GLCCI1 – Glucocorticoid-induced transcript 1 protein in Homo sapiens [Q86VQ1]

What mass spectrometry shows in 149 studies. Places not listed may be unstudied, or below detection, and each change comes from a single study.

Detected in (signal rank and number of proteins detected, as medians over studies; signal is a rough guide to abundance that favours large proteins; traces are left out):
NCI-H929 cells — rank 510 of 8500 (1 study)
pancreatic cancer cells — rank 980 of 6300 (1 study)
JJN-3 cells — rank 1200 of 8400 (1 study)
LP-1 cells — rank 1400 of 8100 (1 study)
OPM-2 cells — rank 1800 of 8100 (1 study)
iPSC-derived retinal pigment epithelium — rank 1800 of 7600 (1 study)
MAST109 cells — rank 2300 of 8700 (1 study)
NCI-H660 cells — rank 2600 of 9500 (1 study)
KCNR cells — rank 2800 of 8700 (1 study)
MM.1S cells — rank 2400 of 6100 (6 studies, 1400 to 3800)
KMS-34 cells — rank 2100 of 4700 (1 study)
iPSC-derived dopaminergic neurons — rank 3100 of 8800 (1 study)
Mast97 cells — rank 3200 of 8700 (1 study)
motor cortex — rank 1900 of 3000 (1 study)
diffuse intrinsic pontine glioma cells — rank 2200 of 4100 (1 study)
iPSC-derived midbrain progenitor cells — rank 2900 of 6700 (1 study)
SK-N-BE(2)-C cells — rank 2700 of 4700 (1 study)
lymphoma cell lines — rank 3800 of 9100 (1 study)
AMO-1 cells — rank 2900 of 5300 (1 study)
THP-1 macrophages — rank 3200 of 6300 (2 studies, 2700 to 3700)
mammary xenograft tumor (Homo sapiens with Mus musculus) — rank 3700 of 8100 (1 study)
MCF-7 cells — rank 3200 of 5900 (5 studies, 1100 to 5800)
PANC-1 cells — rank 3800 of 7800 (3 studies, 3600 to 3800)
bone marrow plasma cells — rank 2700 of 3900 (1 study)
iPSC-derived astrocytes — rank 3600 of 6900 (2 studies, 2600 to 4600)
HEK293T cells — rank 3800 of 7800 (9 studies, middle half 3700 to 5000)
iPSC-derived macrophages — rank 3700 of 7200 (2 studies, 3300 to 4100)
OCI-Ly1 cells — rank 3900 of 7900 (1 study)
T2 cells — rank 3100 of 4700 (1 study)
HEK293 cells — rank 3800 of 7000 (8 studies, middle half 2500 to 5000)
THP-1 macrophages (Homo sapiens with Vaccinia virus) — rank 3800 of 7200 (1 study)
Jurkat cells — rank 3900 of 7500 (3 studies, 3000 to 4900)
SK-N-BE(2) cells — rank 3700 of 6600 (2 studies, 3200 to 4100)
HMy2.C1R cells — rank 4000 of 7700 (1 study)
SK-N-BE(2) cells (Homo sapiens with Human alphaherpesvirus 3) — rank 3500 of 5600 (1 study)
HEK293 Flp-In cells — rank 4400 of 8400 (1 study)
K562 cells — rank 4000 of 6500 (2 studies, 3400 to 4500)
HCCLM3 cells — rank 3800 of 5800 (1 study)
double-positive cells — rank 3700 of 5800 (1 study)
telencephalic organoids — rank 3800 of 5900 (1 study)
LGG275 astrocytoma cells — rank 3700 of 5300 (1 study)
THP-1 cells — rank 4000 of 6400 (1 study)
induced neurons — rank 4700 of 8700 (2 studies, 3800 to 5600)
neural progenitor cells — rank 4200 of 6700 (2 studies, 3600 to 4800)
BE(2)-C cells — rank 4400 of 7400 (1 study)
SH-SY5Y cells — rank 4500 of 7500 (11 studies, middle half 2600 to 4600)
neurons — rank 3900 of 5800 (1 study)
Hs 578T cells — rank 3800 of 5500 (1 study)
cerebral organoids — rank 4500 of 6800 (2 studies, 4200 to 4700)
HAP1 cells — rank 4600 of 7300 (4 studies, 3800 to 6100)
MCF7 and T47D cells — rank 4700 of 7400 (1 study)
Huh7 cells — rank 5500 of 9800 (3 studies, 4700 to 6300)
COR-L24 cells — rank 5200 of 8500 (1 study)
iPSC-derived neuronal cells — rank 5000 of 7600 (1 study)
induced pluripotent stem cells — rank 5600 of 9600 (3 studies, 720 to 5900)
medulloblastoma — rank 5200 of 8200 (1 study)
NCI-H1568 cells — rank 4900 of 7200 (1 study)
embryoid bodies — rank 5700 of 9500 (1 study)
medulloblastoma tumor — rank 5300 of 8300 (1 study)
foreskin fibroblasts — rank 5500 of 8800 (1 study)
LNCaP cells — rank 5600 of 8800 (1 study)
iPSC-derived cardiomyocytes — rank 6400 of 11000 (1 study)
Flp-In T-REx 293 cells — rank 5600 of 8300 (1 study)
embryonic stem cells — rank 6000 of 8900 (1 study)
iPSC-derived neural cells — rank 5800 of 8300 (1 study)
Merkel cell carcinoma xenograft tumor (Homo sapiens with Mus musculus) — rank 6700 of 11000 (1 study)
1321N1 cells — rank 6800 of 11000 (1 study)
LS180 cells — rank 7300 of 11000 (1 study)
SK-MEL-28 cells — rank 7300 of 11000 (1 study)

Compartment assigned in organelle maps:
nucleus — U2OS cells, Flp-In 293 cells
cytosol — NCI-H727 cells, HEK293 cells
cytosol, including cytoskeleton — MCF7 cells, U251 cells

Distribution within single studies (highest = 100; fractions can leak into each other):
haematopoietic and lymphoid cancer cell lines 100, skin cancer cell lines 38, autonomic ganglia cancer cell lines 37, urinary tract cancer cells 29, down to pleura cancer cell lines 13
MCF7 cells 100, SK-BR-3 cells 62, HCC1569 cells 57, HCC70 cells 49, down to BT-549 cells 32
MDA-MB-157 cells 100, MCF7 cells 87, CAL-51 cells 73, T47D cells 64, down to HCC38 cells 21
KARPAS-45 cells 100, HPB-ALL cells 66, LC4-1 cells 57, PEER cells 53, down to Kasumi-10 cells 8
Hep3B cells 100, SNU-182 cells 49, Huh7 cells 28, HuH-1 cells 26, down to HepG2 cells 2
fractions of neural stem cells: cytosol 100, whole 86, nucleus 23

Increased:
EBV infection (14 days) vs uninfected — primary B cells isolated from human peripheral blood and cultured — 2.6-fold (n=3)
EBV infection (28 days) vs uninfected — primary B cells isolated from human peripheral blood and cultured — 2.6-fold (n=3)
cortical organoids (IDMA medium) vs undifferentiated iPSCs — 10-week cortical organoids differentiated from human induced pluripotent stem cells vs human induced pluripotent stem cells (UCLiOO017-A-1 line) — quantified only in IDMA organoid (n=3)
14 days of differentiation (PBS) vs undifferentiated — human neural stem cells differentiated in culture for 14 days vs human neural stem cells in culture — 2.8-fold (n=3)
embryoid bodies vs iPSCs — embryoid bodies differentiated from human hi12 iPSCs vs human hi12 induced pluripotent stem cells — 1.9-fold (n=3)
embryoid body differentiation vs undifferentiated stem cells — embryoid bodies differentiated from human H9 embryonic stem cells vs human H9 embryonic stem cells — 1.3-fold (n=3)
embryoid body differentiation vs undifferentiated stem cells — embryoid bodies differentiated from human HS980 embryonic stem cells vs human HS980 embryonic stem cells — 1.5-fold (n=3)
E326K GCase overexpression vs empty vector — human Flp-In T-REx HEK293 cells inducibly expressing V5-FLAG-tagged GCase or empty vector — 1.4-fold (n=2)
day 6 vs day 0 of neuronal differentiation — H9 human embryonic stem cells differentiating into induced neurons by NGN2 induction — 1.7-fold (n=2)
day 8 vs day 0 of neuronal differentiation — H9 human embryonic stem cells differentiating into induced neurons by NGN2 induction — 2-fold (n=2)
day 12 vs day 0 of neuronal differentiation — H9 human embryonic stem cells differentiating into induced neurons by NGN2 induction — 5.3-fold (n=2)
ATG12 knockout vs wild type — day-12 induced neurons derived from human H9 embryonic stem cells — 1.8-fold (n=3)
day 7 of neuronal induction vs undifferentiated iPSCs — human iPSC-derived cells carrying doxycycline-inducible NGN2, cultured feeder-free — 3.3-fold (n=3)
day 14 of neuronal induction vs undifferentiated iPSCs — human iPSC-derived cells carrying doxycycline-inducible NGN2, cultured feeder-free — 2.9-fold (n=3)
day 7 of neuronal differentiation vs undifferentiated iPSCs — human KOLF2.1J iPSCs differentiated into neurons in culture — 2.3-fold (n=5)
day 10 of neuronal differentiation vs undifferentiated iPSCs — human KOLF2.1J iPSCs differentiated into neurons in culture — 2.7-fold (n=5)
day 14 of neuronal differentiation vs undifferentiated iPSCs — human KOLF2.1J iPSCs differentiated into neurons in culture — 3.3-fold (n=5)
day 21 of neuronal differentiation vs undifferentiated iPSCs — human KOLF2.1J iPSCs differentiated into neurons in culture — 3.1-fold (n=5)
day 28 of neuronal differentiation vs undifferentiated iPSCs — human KOLF2.1J iPSCs differentiated into neurons in culture — 2.9-fold (n=5)
long-term estrogen-deprived (LTED) vs parental, both serum-starved and unstimulated — human MCF7 breast cancer cells — 5.4-fold (n=3)
long-term estrogen-deprived (LTED) cells in their own estrogen-free medium vs parental cells in normal medium — human MCF7 breast cancer cells — 6.1-fold (n=3)
palbociclib (7 days) vs DMSO, in serum-containing medium — human MDA-MB-231 breast cancer cells — 1.8-fold (n=2)
palbociclib (7 days) vs DMSO, serum-free medium for the last 24 h — human MDA-MB-231 breast cancer cells — 1.6-fold (n=3)
ALKAL2 with lorlatinib vs ALKAL2 alone, 24 h — human NB1 neuroblastoma cells — 1.5-fold (n=2)
RMC-7977 (168 h) vs DMSO — human PANC-1 pancreatic cancer cells — 1.6-fold (n=3)
PC3 prostate cancer cells vs benign RWPE-1 cells, both in MEM — human PC3 prostate cancer cells vs human RWPE-1 benign prostate epithelial cells — 3.3-fold (n=3)
day 3 vs day 0 of neuronal induction, 2D culture — human ReNcell neural stem cells differentiated into neurons — 1.5-fold (n=2)
day 18 vs day 0 of neuronal induction, 2D culture — human ReNcell neural stem cells differentiated into neurons — 1.6-fold (n=2)
day 18 vs day 0 of neuronal induction, 3D culture — human ReNcell neural stem cells differentiated into neurons — 1.5-fold (n=2)
differentiated vs undifferentiated, wild type — human SH-SY5Y neuroblastoma cells — quantified only in Diff WT (n=3)
10-fold excess cysteine vs complete medium (24 h) — human SKBR3 cells — 1.5-fold (n=3)
40 nM bis-HTE-dd-cGAMP for 18 h vs untreated — human THP-1 monocytic cells — 2.4-fold (n=4)

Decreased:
riboflavin-deficient vs 1 µM riboflavin medium, 144 h — human A375 melanoma cells — 1.5-fold (n=5)
doxycycline-induced EWSR1-FLI1 knockdown vs untreated — human A673 Ewing sarcoma cells with doxycycline-inducible EWSR1-FLI1 shRNA — 2.5-fold (n=3)
doxycycline-induced EWSR1-FLI1 knockdown vs untreated — human EW-7 Ewing sarcoma cells with doxycycline-inducible EWSR1-FLI1 shRNA — 1.6-fold (n=3)
hypoxia (1% O2, 1 week) vs normoxia (21% O2) — human HEK293 wild-type cells — 2-fold (n=3)
NDUFS2 knockout vs wild type — human HEK293T cells — 1.5-fold (n=3)
MG132 vs DMSO in complete medium — human HEK293T cells — 1.8-fold (n=4)
MLN4924 vs DMSO in complete medium — human HEK293T cells — 2.1-fold (n=4)
MG132 vs DMSO in cysteine-free medium — human HEK293T cells — 2.1-fold (n=4)
MLN4924 vs DMSO in cysteine-free medium — human HEK293T cells — 1.7-fold (n=4)
10 mM FAC vs untreated — human Huh7 hepatoma cells — 1.6-fold (n=4)
10 mM FAC with copper vs untreated — human Huh7 hepatoma cells — 1.5-fold (n=4)
day 1 vs day 0 of neuronal differentiation — H9 human embryonic stem cells differentiating into induced neurons by NGN2 induction — 1.3-fold (n=2)
day 60 vs day 5 of maturation, cTnC D65A mutant — human iPSC-derived cardiomyocytes — quantified only in D65A day 5 (n=3)
day 17 of differentiation vs day 0 — human induced pluripotent stem cells differentiated into keratinocytes in culture — 1.8-fold (n=5)
day 1 vs day 0 of doxycycline-induced NGN3 differentiation — human NGN3-inducible iPSC-derived neurons (NGN3m line) differentiated in culture — quantified only in Day 0 (n=3)
day 3 vs day 0 of doxycycline-induced NGN3 differentiation — human NGN3-inducible iPSC-derived neurons (NGN3m line) differentiated in culture — quantified only in Day 0 (n=3)
day 5 vs day 0 of doxycycline-induced NGN3 differentiation — human NGN3-inducible iPSC-derived neurons (NGN3m line) differentiated in culture — quantified only in Day 0 (n=3)
day 7 of differentiation vs day 0 iPSCs — human Ff-I01 iPSCs differentiated into hepatocyte-like cells in 2D culture — 1.8-fold (n=3)
day 11 of differentiation vs day 0 iPSCs — human Ff-I01 iPSCs differentiated into hepatocyte-like cells in 2D culture — 1.5-fold (n=3)
imatinib-resistant ImR vs parental K562, both drug-free — human K562 chronic myeloid leukemia cells and their imatinib-resistant derivative ImR — 1.8-fold (n=4)
compound T (48 h) vs DMSO — human LNCaP cells — 2.2-fold (n=3)
talazoparib (50 nM, 48 h) vs DMSO — human MEL202 uveal melanoma cells with SF3B1 R625G mutation — 1.4-fold (n=3)
dexamethasone plus spironolactone 10 µM vs solvent control — human MM1.S multiple myeloma cells — 1.7-fold (n=4)
IFN-γ (48 h) vs no IFN-γ, both with negative control siRNA — human NCI-H1944 lung adenocarcinoma cells — 1.3-fold (n=3)
compound T (48 h) vs DMSO — human NCI-H660 cells — 1.5-fold (n=3)
day 59 duct-like organoids vs day 13 pancreatic progenitors — pancreatic cells differentiated in vitro from human embryonic stem cell line HUES8 — 1.8-fold (n=3)
10 µM TBBPA vs DMSO (8 days) — in vitro differentiated human SGBS adipocytes — 1.6-fold (n=4)
retinoic acid (7 days) vs vehicle — human SH-SY5Y neuroblastoma cells — 2.4-fold (n=3)
FT671 vs DMSO, undifferentiated — human SH-SY5Y neuroblastoma cells — 2.1-fold (n=3)
retinoic acid in 10% FBS for 6 days vs undifferentiated — human SH-SY5Y neuroblastoma cells — 1.8-fold (n=3)
retinoic acid then retinoic acid plus TPA in 10% FBS for 6 days vs undifferentiated — human SH-SY5Y neuroblastoma cells — 1.7-fold (n=3)
TBXT-inhibiting DARPin D4 vs control DARPin E3_5, both with non-targeting sgRNA — human UM-Chor1 chordoma cells expressing Cas9 — 1.6-fold (n=3)
TBXT-inhibiting DARPin D4 vs control DARPin E3_5, both with IGFBP3 knockout — human UM-Chor1 chordoma cells expressing Cas9 — 1.6-fold (n=3)
etoposide-resistant WERI-ETOR vs parental WERI-RB1 — human WERI-RB1 retinoblastoma cells — 3.8-fold (n=5)

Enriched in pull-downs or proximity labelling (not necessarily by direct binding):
RAF1 catalytic domain-TurboID vs GFP-TurboID, both in full medium — streptavidin pull-downs of biotinylated proteins from human cells with doxycycline-inducible TurboID fusions — quantified only in CAT full medium (n=3)
PLK1-3HA pull-down vs control pull-down — anti-HA pull-downs from human cultured cells arrested in mitosis with nocodazole and treated with BI-2536 — quantified only in PLK1-3HA (n=6)
TRMT112-BirA* pull-down vs BirA* alone — BioID streptavidin pull-downs from human HEK293T cells — 2.9-fold (n=5)
TRMT112-BirA* pull-down vs eGFP-BirA* — BioID streptavidin pull-downs from human HEK293T cells — 2.8-fold (n=5)

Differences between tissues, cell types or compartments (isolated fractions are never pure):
nucleus vs cytosol, resting cells — Homo sapiens CD4+ T cells — 2.1-fold lower (n=3)
membrane/organelle fraction vs cytosol, resting cells — Homo sapiens CD4+ T cells — 1.7-fold lower (n=3)
CD44-negative GLAST-negative oligodendrocyte-like cells vs CD44-positive GLAST-positive astrocyte-like cells — sorted cells of the IDH1-mutant astrocytoma-derived line LGG275 after growth factor withdrawal — 2-fold higher (n=3)
nucleus vs whole cell input — human neural stem cells — 3-fold lower (n=4)
nucleus vs cytosol — human neural stem cells — 3.8-fold lower (n=4)

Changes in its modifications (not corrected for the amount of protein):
K448 acetylation (Q86VQ1): HDAC3 knockout with catalytically inactive HDAC3 vs wild type — human HAP1 cells — 1.7-fold higher (n=3)
S105 phosphorylation (Q86VQ1): cisplatin for 24 h vs untreated, V5 control cells — human OVCAR5 ovarian cancer cells — 2.4-fold higher (n=4)
S105 phosphorylation (Q86VQ1): cisplatin for 24 h vs untreated, V5-CT45 cells — human OVCAR5 ovarian cancer cells — 2.4-fold higher (n=4)
S105 phosphorylation (Q86VQ1): DYRK1A(WT)-SFB overexpression vs parental — human RPE-1 retinal pigment epithelial cells — 1.7-fold higher (n=4)
S105 phosphorylation (Q86VQ1): kinase-dead DYRK1A(K188R)-SFB vs wild-type DYRK1A-SFB overexpression — human RPE-1 retinal pigment epithelial cells — 2.4-fold lower (n=4)
S105 phosphorylation (Q86VQ1): 2 µM rosiglitazone vs solvent control — differentiated human SGBS adipocytes at day 12 — 1.7-fold higher (n=4)
S105 phosphorylation (Q86VQ1): 10 µM ALGERNON (72 h) vs untreated — human U251 glioblastoma cells — 3.5-fold lower (n=4)
S105 and/or S107 phosphorylation (Q86VQ1): DYRK1B-SFB overexpression (doxycycline, 36 h) vs DYRK1B control line — human RPE1 epithelial cells — 1.4-fold higher (n=2)
S107 phosphorylation (Q86VQ1): 2 µM rosiglitazone vs solvent control — differentiated human SGBS adipocytes at day 12 — 1.7-fold higher (n=4)
S107 phosphorylation (Q86VQ1): 8 days vs 0 min of differentiation — human pluripotent stem cells differentiating into cerebral organoids — 1.5-fold higher (n=4)
S108 phosphorylation (Q86VQ1): cisplatin for 24 h vs untreated, V5 control cells — human OVCAR5 ovarian cancer cells — 1.9-fold higher (n=4)
S108 phosphorylation (Q86VQ1): cisplatin for 24 h vs untreated, V5-CT45 cells — human OVCAR5 ovarian cancer cells — 2-fold higher (n=4)
S108 phosphorylation (Q86VQ1): 2 µM rosiglitazone vs solvent control — differentiated human SGBS adipocytes at day 12 — 1.7-fold higher (n=4)
S108 phosphorylation (Q86VQ1): differentiated adipocytes (solvent) vs preadipocytes — differentiated human SGBS adipocytes at day 12 vs human SGBS preadipocytes — 2-fold higher (n=4)
S108 phosphorylation (Q86VQ1): 10 µM ALGERNON (72 h) vs untreated — human U251 glioblastoma cells — 3.5-fold lower (n=4)
S131 phosphorylation (Q86VQ1): 8 days vs 0 min of differentiation — human pluripotent stem cells differentiating into cerebral organoids — 1.7-fold higher (n=4)
S140 phosphorylation (Q86VQ1): vvDD-IL2 vaccinia virus infection vs mock — human PANC-1 pancreatic carcinoma cells — 1.4-fold lower (n=4)
S145 phosphorylation (Q86VQ1): cisplatin for 24 h vs untreated, V5 control cells — human OVCAR5 ovarian cancer cells — 2-fold higher (n=4)
S145 phosphorylation (Q86VQ1): cisplatin for 24 h vs untreated, V5-CT45 cells — human OVCAR5 ovarian cancer cells — 2.7-fold higher (n=4)
S145 and/or S148 phosphorylation (Q86VQ1): USP7 inhibitor (2 h) vs untreated — human retinal pigment epithelial cells — 1.4-fold lower (n=3)
S145 and/or S148 phosphorylation (Q86VQ1): USP7 inhibitor (4 h) vs untreated — human retinal pigment epithelial cells — 1.4-fold lower (n=2)
S148 phosphorylation (Q86VQ1): MRTX1257 (24 h) vs DMSO — human NCI-H358 lung cancer cells — 1.5-fold higher (n=4)
S148 phosphorylation (Q86VQ1): MRTX1257 (72 h) vs DMSO — human NCI-H358 lung cancer cells — 1.8-fold higher (n=4)
S148 phosphorylation (Q86VQ1): cisplatin for 24 h vs untreated, V5 control cells — human OVCAR5 ovarian cancer cells — 3.1-fold higher (n=4)
S148 phosphorylation (Q86VQ1): cisplatin for 24 h vs untreated, V5-CT45 cells — human OVCAR5 ovarian cancer cells — 3.1-fold higher (n=4)
S172 phosphorylation (Q86VQ1): MRTX1257 (24 h) vs DMSO — human NCI-H358 lung cancer cells — 1.7-fold higher (n=4)
S172 phosphorylation (Q86VQ1): MRTX1257 (72 h) vs DMSO — human NCI-H358 lung cancer cells — 2.1-fold higher (n=4)
S172 phosphorylation (Q86VQ1): 10% serum (10 min) vs untreated — human MIA PaCa-2 cells — 2.6-fold higher (n=4)
S223 phosphorylation (Q86VQ1): MRTX1257 (24 h) vs DMSO — human NCI-H358 lung cancer cells — 1.5-fold higher (n=4)
S223 phosphorylation (Q86VQ1): activation for 6 h vs unstimulated — human Jurkat T cells — 1.5-fold lower (n=3)
S223 phosphorylation (Q86VQ1): activation for 18 h vs unstimulated — human Jurkat T cells — 1.6-fold lower (n=3)
S223 phosphorylation (Q86VQ1): PIM3 overexpression vs control — human liver cancer cells — 1.8-fold higher (n=3)
S223 phosphorylation (Q86VQ1): long-term estrogen-deprived (LTED) vs parental, both serum-starved and unstimulated — human MCF7 breast cancer cells — 5.4-fold higher (n=3)
S223 phosphorylation (Q86VQ1): insulin (10 nM, 15 min) vs unstimulated — human SH-SY5Y neuroblastoma cells, serum-starved for 4 h — 2.5-fold higher (n=5)
S223 phosphorylation (Q86VQ1): IGF-1 (10 nM, 15 min) vs unstimulated — human SH-SY5Y neuroblastoma cells, serum-starved for 4 h — 2.2-fold higher (n=6)
S223 phosphorylation (Q86VQ1): 4 days vs 0 min of differentiation — human pluripotent stem cells differentiating into cerebral organoids — 1.3-fold higher (n=4)
S223 phosphorylation (Q86VQ1): 8 days vs 0 min of differentiation — human pluripotent stem cells differentiating into cerebral organoids — 1.6-fold higher (n=4)
S223 phosphorylation (Q86VQ1): MRTX1257 (72 h) vs DMSO — human SW837 colorectal cancer cells — 1.6-fold lower (n=4)
S258 phosphorylation (Q86VQ1): activation for 15 min vs unstimulated — human Jurkat T cells — 1.7-fold lower (n=3)
S258 phosphorylation (Q86VQ1): activation for 6 h vs unstimulated — human Jurkat T cells — 2.1-fold lower (n=3)
S258 phosphorylation (Q86VQ1): long-term estrogen-deprived (LTED) vs parental, both serum-starved and unstimulated — human MCF7 breast cancer cells — 4.1-fold higher (n=3)
S258 phosphorylation (Q86VQ1): 4 days vs 0 min of differentiation — human pluripotent stem cells differentiating into cerebral organoids — 1.4-fold higher (n=4)
S258 phosphorylation (Q86VQ1): 8 days vs 0 min of differentiation — human pluripotent stem cells differentiating into cerebral organoids — 1.3-fold higher (n=4)
S258 phosphorylation (Q86VQ1): 10 µM ALGERNON (72 h) vs untreated — human U251 glioblastoma cells — 2.3-fold lower (n=4)
S277 phosphorylation (Q86VQ1): 10% serum (10 min) vs untreated — human cardiac myocytes (HCM) in culture — 2.5-fold higher (n=4)
S277 phosphorylation (Q86VQ1): 10% serum (10 min) vs untreated — human ML-1 cells — 2.9-fold higher (n=4)
S286 phosphorylation (Q86VQ1): 10% serum (10 min) vs untreated — human ML-1 cells — 17-fold lower (n=4)
S30 phosphorylation (Q86VQ1): 10% serum (10 min) vs untreated — human cardiac myocytes (HCM) in culture — 1.7-fold lower (n=4)
S303 phosphorylation (Q86VQ1): MRTX1257 (24 h) vs DMSO — human NCI-H358 lung cancer cells — 1.4-fold higher (n=4)
S303 phosphorylation (Q86VQ1): MRTX1257 (72 h) vs DMSO — human NCI-H358 lung cancer cells — 1.9-fold higher (n=4)
S303 phosphorylation (Q86VQ1): activation for 18 h vs unstimulated — human Jurkat T cells — 1.7-fold lower (n=3)
S303 phosphorylation (Q86VQ1): long-term estrogen-deprived (LTED) cells in their own estrogen-free medium vs parental cells in normal medium — human MCF7 breast cancer cells — 6.4-fold higher (n=3)
S303 phosphorylation (Q86VQ1): USP7 inhibitor (2 h) vs untreated — human retinal pigment epithelial cells — 1.7-fold lower (n=3)
S303 phosphorylation (Q86VQ1): USP7 inhibitor (4 h) vs untreated — human retinal pigment epithelial cells — 2-fold lower (n=2)
S345 phosphorylation (Q86VQ1): DYRK1B-SFB overexpression (doxycycline, 36 h) vs DYRK1B control line — human RPE1 epithelial cells — 1.3-fold higher (n=2)
S345 and/or T350 phosphorylation (Q86VQ1): 10 µM ALGERNON (72 h) vs untreated — human U251 glioblastoma cells — 2.1-fold lower (n=4)
S397 phosphorylation (Q86VQ1): 4 days vs 0 min of differentiation — human pluripotent stem cells differentiating into cerebral organoids — 1.4-fold higher (n=4)
S397 phosphorylation (Q86VQ1): 8 days vs 0 min of differentiation — human pluripotent stem cells differentiating into cerebral organoids — 1.6-fold higher (n=4)
S398 phosphorylation (Q86VQ1): MRTX1257 (24 h) vs DMSO — human NCI-H358 lung cancer cells — 1.6-fold higher (n=4)
S398 phosphorylation (Q86VQ1): MRTX1257 (72 h) vs DMSO — human NCI-H358 lung cancer cells — 1.8-fold higher (n=4)
S398 phosphorylation (Q86VQ1): 10% serum (10 min) vs untreated — human HaCaT cells — 82-fold lower (n=4)
S398 phosphorylation (Q86VQ1): 4 days vs 0 min of differentiation — human pluripotent stem cells differentiating into cerebral organoids — 1.5-fold higher (n=4)
S398 phosphorylation (Q86VQ1): 8 days vs 0 min of differentiation — human pluripotent stem cells differentiating into cerebral organoids — 1.7-fold higher (n=4)
S406 phosphorylation (Q86VQ1): MRTX1257 (24 h) vs DMSO — human NCI-H358 lung cancer cells — 1.4-fold higher (n=4)
S406 phosphorylation (Q86VQ1): long-term estrogen-deprived (LTED) vs parental, both serum-starved and unstimulated — human MCF7 breast cancer cells — 5.4-fold higher (n=3)
S406 phosphorylation (Q86VQ1): DYRK1A(WT)-SFB overexpression vs parental — human RPE-1 retinal pigment epithelial cells — 1.8-fold higher (n=4)
S406 phosphorylation (Q86VQ1): kinase-dead DYRK1A(K188R)-SFB vs wild-type DYRK1A-SFB overexpression — human RPE-1 retinal pigment epithelial cells — 1.8-fold lower (n=4)
S406 phosphorylation (Q86VQ1): 8 days vs 0 min of differentiation — human pluripotent stem cells differentiating into cerebral organoids — 1.5-fold higher (n=4)
S79 phosphorylation (Q86VQ1): 10% serum (10 min) vs untreated — human cardiac myocytes (HCM) in culture — 2.4-fold lower (n=4)
S79 phosphorylation (Q86VQ1): 10% serum (10 min) vs untreated — human DLD-1 cells — 2.3-fold lower (n=4)
S79 phosphorylation (Q86VQ1): 10% serum (10 min) vs untreated — human HaCaT cells — 2-fold lower (n=4)
S79 phosphorylation (Q86VQ1): 2 µM rosiglitazone vs solvent control — differentiated human SGBS adipocytes at day 12 — 1.7-fold higher (n=4)
S79 phosphorylation (Q86VQ1): differentiated adipocytes (solvent) vs preadipocytes — differentiated human SGBS adipocytes at day 12 vs human SGBS preadipocytes — quantified only in solvent (n=4)
S79 phosphorylation (Q86VQ1): SCF (8 min) vs untreated — human skin-derived mast cells cultured from skin — 1.9-fold lower (n=3)
S79 phosphorylation (Q86VQ1): SCF (30 min) vs untreated — human skin-derived mast cells cultured from skin — 2-fold lower (n=3)
S79 phosphorylation (Q86VQ1): SCF (8 min) vs untreated — human skin-derived mast cells cultured from foreskin tissue — 1.9-fold lower (n=3)
S79 phosphorylation (Q86VQ1): SCF (30 min) vs untreated — human skin-derived mast cells cultured from foreskin tissue — 2-fold lower (n=3)
S79 phosphorylation (Q86VQ1): 8 days vs 0 min of differentiation — human pluripotent stem cells differentiating into cerebral organoids — 1.3-fold higher (n=4)
T350 phosphorylation (Q86VQ1): activation for 6 h vs unstimulated — human Jurkat T cells — 2.3-fold lower (n=3)
T350 phosphorylation (Q86VQ1): PIM3 overexpression vs control — human liver cancer cells — 2.8-fold higher (n=3)
T350 phosphorylation (Q86VQ1): cisplatin for 24 h vs untreated, V5 control cells — human OVCAR5 ovarian cancer cells — 2.6-fold higher (n=4)
T350 phosphorylation (Q86VQ1): cisplatin for 24 h vs untreated, V5-CT45 cells — human OVCAR5 ovarian cancer cells — 4-fold higher (n=4)
Y403 phosphorylation (Q86VQ1): 10% serum (10 min) vs untreated — human HaCaT cells — 12-fold lower (n=4)